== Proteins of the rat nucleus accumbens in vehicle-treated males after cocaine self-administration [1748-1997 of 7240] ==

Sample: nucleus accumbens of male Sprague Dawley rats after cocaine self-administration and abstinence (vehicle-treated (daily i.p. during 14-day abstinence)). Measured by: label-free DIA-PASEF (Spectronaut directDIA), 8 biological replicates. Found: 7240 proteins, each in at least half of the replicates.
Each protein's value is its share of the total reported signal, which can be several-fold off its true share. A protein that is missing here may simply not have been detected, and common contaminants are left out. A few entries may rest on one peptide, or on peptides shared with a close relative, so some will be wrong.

gene name	protein name	amount (ppm)
U2af1	U2 small nuclear RNA auxiliary factor 1	100
Ssb	Small RNA binding exonuclease protection factor La	100
Arl2	ADP-ribosylation factor-like protein 2	100
Stam	Signal transducing adaptor molecule	100
Tcp11l1	T-complex 11 like 1	100
Tmem126a	Transmembrane protein 126A	100
Gnpda1	Glucosamine-6-phosphate isomerase	100
Cars2	cysteine--tRNA ligase	100
Anxa6	Annexin	100
Swi5	DNA repair protein SWI5 homolog	100
Arhgap32	Rho GTPase activating protein 32	100
Armt1	Damage-control phosphatase ARMT1	100
Osbp	Oxysterol-binding protein	100
Scyl1	N-terminal kinase-like protein	100
Rbm14	RNA binding motif protein 14	100
Nras	GTPase NRas	100
Ilf3	Interleukin enhancer-binding factor 3	100
Rheb	GTP-binding protein Rheb	100
Pak2	Serine/threonine-protein kinase PAK 2	100
Sart3	Spliceosome associated factor 3, U4/U6 recycling protein	100
Ttyh2	Protein tweety homolog	100
Sh2b1	SH2B adapter protein 1	100
Scamp1	Secretory carrier-associated membrane protein 1	100
Timm50	Mitochondrial import inner membrane translocase subunit TIM50	100
Rhoa	Transforming protein RhoA	100
Rragd	Ras-related GTP-binding protein	100
Gjc3	Gap junction protein	100
Nans	N-acetylneuraminate synthase	100
Nudt5	ADP-sugar pyrophosphatase	100
Rpn1	Dolichyl-diphosphooligosaccharide--protein glycosyltransferase subunit 1	100
Gnl1	Guanine nucleotide-binding protein-like 1	100
Snd1	Staphylococcal nuclease domain-containing protein 1	100
Armc10	Armadillo repeat-containing protein 10	100
Hecw2	HECT-type E3 ubiquitin transferase	100
Cacng8	Voltage-dependent calcium channel gamma-8 subunit	100
Septin10	Septin-10	100
Iba57	Iron-sulfur cluster assembly factor IBA57	100
Hnrnpr	Heterogeneous nuclear ribonucleoprotein R	100
Bzw2	eIF5-mimic protein 1	100
Ptpra	Receptor-type tyrosine-protein phosphatase alpha	100
Trappc12	Trafficking protein particle complex subunit 12	100
Chn1	Chimaerin	100
Uba2	SUMO-activating enzyme subunit 2	100
Nck1	Cytoplasmic protein	100
Cops8	COP9 signalosome complex subunit 8	100
Pank2	Pantothenate kinase 2	100
Pabpc1l	Polyadenylate-binding protein	100
Rnf14	RBR-type E3 ubiquitin transferase	100
Anln	Anillin, actin binding protein	100
Plg	Plasminogen	100
Eps8	Epidermal growth factor receptor kinase substrate 8	100
Fam81a	Protein FAM81A	100
Strap	Serine-threonine kinase receptor-associated protein	100
Usp46	Ubiquitin carboxyl-terminal hydrolase 46	100
Prrc2c	Proline-rich coiled-coil 2C	100
Dctn4	Dynactin subunit 4	100
Setd7	Histone-lysine N-methyltransferase SETD7	100
Tars2	Threonine--tRNA ligase, mitochondrial	100
Fam114a2	Family with sequence similarity 114, member A2	100
Uap1	UDP-N-acetylglucosamine pyrophosphorylase 1	100
Lrba	LPS responsive beige-like anchor protein	100
Vamp1	Vesicle-associated membrane protein 1	100
Atl1	Atlastin-1	100
Agk	Acylglycerol kinase, mitochondrial	100
Rps6ka2	Ribosomal protein S6 kinase	100
Nploc4	Nuclear protein localization protein 4 homolog	100
Tbcd	Tubulin-specific chaperone D	100
Vps52	Vacuolar protein sorting-associated protein 52 homolog	100
Inpp1	inositol-1,4-bisphosphate 1-phosphatase	100
Eif1	Eukaryotic translation initiation factor 1	100
Cadm4	Cell adhesion molecule 4	100
Reep2	Receptor expression-enhancing protein	100
Rab31	Ras-related protein Rab-31	100
Cyp46a1	Cytochrome P450, family 46, subfamily a, polypeptide 1	100
Clint1	Clathrin interactor 1	100
Nup153	Nuclear pore complex protein Nup153	100
Ptpn6	Tyrosine-protein phosphatase non-receptor type	100
Calcoco1	Calcium-binding and coiled-coil domain-containing protein 1	100
Clpb	Caseinolytic mitochondrial matrix peptidase chaperone subunit B	100
Rab14	Ras-related protein Rab-14	100
Anxa4	Annexin	100
Ap2b1-ps1	AP complex subunit beta	100
Dis3l2	DIS3-like exonuclease 2	100
Pdlim4	PDZ and LIM domain protein 4	100
Arhgap1	Rho GTPase activating protein 1	100
Pfdn2	Prefoldin subunit 2	100
Fgb	Fibrinogen beta chain	100
Aldh3a2	Aldehyde dehydrogenase family 3 member A2	100
Copa	Coatomer subunit alpha	100
Dek	Protein DEK	100
Opalin	Opalin	100
Psmb1	Proteasome subunit beta	100
Snrpa	U1 small nuclear ribonucleoprotein A	99
Pclo	Protein piccolo	99
Ppp4c	Serine/threonine-protein phosphatase 4 catalytic subunit	99
Traf3	TNF receptor-associated factor	99
Prmt8	Protein arginine methyltransferase 8	99
Prpf8	Pre-mRNA processing factor 8	99
Psmd1	26S proteasome non-ATPase regulatory subunit 1	99
Cnih2	Protein cornichon homolog 2	99
Ablim2	Actin-binding LIM protein 2	99
Nelfb	Negative elongation factor complex member B	99
Nae1	NEDD8-activating enzyme E1 regulatory subunit	99
Dnph1	5-hydroxymethyl-dUMP N-hydrolase	99
Camkk2	Calcium/calmodulin-dependent protein kinase kinase 2	99
Psmc5	26S proteasome regulatory subunit 8	99
Pfkl	ATP-dependent 6-phosphofructokinase, liver type	99
Ddah2	Putative hydrolase DDAH2	99
Ero1a	ERO1-like protein alpha	98
Ptgds	Prostaglandin-H2 D-isomerase	98
Hmga1	High mobility group protein HMG-I/HMG-Y	98
Klc1	Kinesin light chain 1	98
Anp32e	Acidic leucine-rich nuclear phosphoprotein 32 family member E	98
Srsf4	Serine and arginine rich splicing factor 4	98
Ccdc88a	Coiled coil domain containing 88A	98
Dnajb6	DnaJ heat shock protein family (Hsp40) member B6	98
Prex2	Phosphatidylinositol-3,4,5-trisphosphate-dependent Rac exchange factor 2	98
Lmnb2	Lamin B2	98
Shtn1	Shootin-1	98
Slc25a51	Mitochondrial nicotinamide adenine dinucleotide transporter SLC25A51	98
Lamp1	Lysosome-associated membrane glycoprotein 1	98
Tnks1bp1	Tankyrase 1 binding protein 1	98
Cntnap1	Contactin-associated protein 1	98
Rps28	Small ribosomal subunit protein eS28	98
Fga	Fibrinogen alpha chain	98
Lta4h	Leukotriene A-4 hydrolase	97
Adk	Adenosine kinase	97
Macf1	Microtubule-actin crosslinking factor 1	97
Higd1a	HIG1 domain family member 1A, mitochondrial	97
Ephx1	Epoxide hydrolase 1	97
Psmb2	Proteasome subunit beta type-2	97
Pld3	5'-3' exonuclease PLD3	97
Rpl9	Large ribosomal subunit protein uL6	97
Atad3a	ATPase family AAA domain-containing protein 3A	97
Srp68	Signal recognition particle subunit SRP68	97
Acyp1	Acylphosphatase	97
Ppm1f	Protein phosphatase 1F	97
Mtdh	Protein LYRIC	97
Poldip3	DNA polymerase delta interacting protein 3	97
Thtpa	Thiamine-triphosphatase	97
Syt3	Synaptotagmin 3	97
Wdr48	WD repeat-containing protein 48	97
Rpl39	Large ribosomal subunit protein eL39	97
Hccs	Holocytochrome c-type synthase	97
Gtpbp1	GTP-binding protein 1	97
Aak1	AP2 associated kinase 1	97
Rasgrp2	RAS guanyl-releasing protein 2	97
Caskin1	Caskin-1	96
Alyref	Aly/REF export factor	96
Sult4a1	Sulfotransferase 4A1	96
Tmem163	Transmembrane protein 163	96
Rnf123	RING-type E3 ubiquitin transferase	96
Psmc6	Proteasome 26S subunit, ATPase 6	96
Tmem254	Transmembrane protein 254	96
Apex1	DNA repair nuclease/redox regulator APEX1	96
Clpp	ATP-dependent Clp protease proteolytic subunit	96
Eif4e	Eukaryotic translation initiation factor 4E	96
Dlgap2	DLG associated protein 2	96
Pakap	A-kinase anchoring protein 2	96
Top2b	DNA topoisomerase 2	96
Cdc42bpa	Serine/threonine-protein kinase MRCK alpha	96
Ppm1b	Protein phosphatase 1B	96
Snrnp70	U1 small nuclear ribonucleoprotein 70 kDa	96
Pde1a	Phosphodiesterase	96
Eif2s2	Eukaryotic translation initiation factor 2 subunit 2	96
Uchl5	Ubiquitin carboxyl-terminal hydrolase	96
Appl1	Adaptor protein, phosphotyrosine interacting with PH domain and leucine zipper 1	96
Gsta4	Glutathione S-transferase alpha-4	96
Etfdh	Electron transfer flavoprotein-ubiquinone oxidoreductase, mitochondrial	95
Sncg	Gamma-synuclein	95
Vti1a	Vesicle transport through interaction with t-SNAREs homolog 1A	95
Pcdh17	Protocadherin 17	95
Acss1	Acetyl-coenzyme A synthetase	95
Pdcd6ip	Programmed cell death 6-interacting protein	95
Gstz1	maleylacetoacetate isomerase	95
Stx18	Syntaxin-18	95
Commd6	COMM domain-containing protein 6	95
Csk	Tyrosine-protein kinase CSK	95
Cse1l	Exportin-2	95
Synrg	Synergin, gamma	95
Manf	Mesencephalic astrocyte-derived neurotrophic factor	95
Akap10	A-kinase anchoring protein 10	95
Cab39	Calcium binding protein 39	95
Scai	Suppressor of cancer cell invasion	95
Cyb5r1	NADH-cytochrome b5 reductase 1	95
Ablim1	Actin-binding LIM protein 1	95
Them4	Acyl-coenzyme A thioesterase THEM4	95
Anxa11	Annexin	95
Dars1	Aspartate--tRNA ligase, cytoplasmic	94
Ybx1	Y-box-binding protein 1	94
Sbf1	SET binding factor 1	94
Snx2	Sorting nexin-2	94
Dcaf7	DDB1 and CUL4 associated factor 7	94
Ubr4	E3 ubiquitin-protein ligase UBR4	94
Top1	DNA topoisomerase 1	94
Srp72	Signal recognition particle subunit SRP72	94
Puf60	Poly(U)-binding-splicing factor PUF60	94
Rab11fip5	RAB11 family interacting protein 5	94
Hexb	Beta-hexosaminidase subunit beta	94
Rabggta	Geranylgeranyl transferase type-2 subunit alpha	94
Srp54	Signal recognition particle subunit SRP54	94
Eif3j	Eukaryotic translation initiation factor 3 subunit J	94
Prkaa1	5'-AMP-activated protein kinase catalytic subunit alpha-1	94
Vwa5a	von Willebrand factor A domain-containing protein 5A	94
Hexa	Beta-hexosaminidase subunit alpha	94
Asl	Argininosuccinate lyase	94
Ppp6c	Serine/threonine-protein phosphatase 6 catalytic subunit	94
Slc12a9	Solute carrier family 12 member 9	94
Hist1h2anl2	Histone H2A	94
Arhgef2	Rho guanine nucleotide exchange factor 2	94
Ccdc28a	Coiled-coil domain containing 28A	93
Fn3krp	protein-ribulosamine 3-kinase	93
Gfus	GDP-L-fucose synthase	93
Bzw1	eIF5-mimic protein 2	93
Slc25a25	Solute carrier family 25 member 25	93
Cpne2	Copine 2	93
Cops7a	COP9 signalosome subunit 7A	93
Wdr37	WD repeat-containing protein 37	93
Camk1d	Calcium/calmodulin-dependent protein kinase ID	93
Rpl36l3	60S ribosomal protein L36	93
Dnaja2	DnaJ heat shock protein family (Hsp40) member A2	93
Ripor2	Rho family-interacting cell polarization regulator 2	93
Srr	Serine racemase	93
Caprin1	Caprin-1	93
ENSRNOG00000068816	Large ribosomal subunit protein mL50	93
Rpl27	Large ribosomal subunit protein eL27	93
Por	NADPH--cytochrome P450 reductase	93
Cacna1e	Voltage-dependent R-type calcium channel subunit alpha	93
Gfod1	Glucose-fructose oxidoreductase domain containing 1	93
Ddx39a	ATP-dependent RNA helicase DDX39A	93
Coasy	Coenzyme A synthase	93
Nsg2	Neuronal vesicle trafficking-associated protein 2	93
Sirt5	NAD-dependent protein deacylase sirtuin-5, mitochondrial	93
Pgs1	CDP-diacylglycerol--glycerol-3-phosphate 3-phosphatidyltransferase	93
H2az1	Histone H2A.Z	93
Scn3a	Sodium channel protein type 3 subunit alpha	92
Ccar2	Cell cycle and apoptosis regulator 2	92
Kctd16	Potassium channel tetramerization domain containing 16	92
Tpm2	Tropomyosin beta chain	92
Csnk1e	non-specific serine/threonine protein kinase	92
Diaph1	Protein diaphanous homolog 1	92
Adissp	Adipose-secreted signaling protein	92
Slc4a10	Sodium-driven chloride bicarbonate exchanger	92
Tmem38a	Trimeric intracellular cation channel type A	92
Col6a1	Collagen type VI alpha 1 chain	92
Fbxo3	F-box only protein 3	92
Arhgdib	Rho GDP dissociation inhibitor beta	92
Mlip	Muscular LMNA-interacting protein	92
Snx12	Sorting nexin 12	92
Plch2	Phosphoinositide phospholipase C	92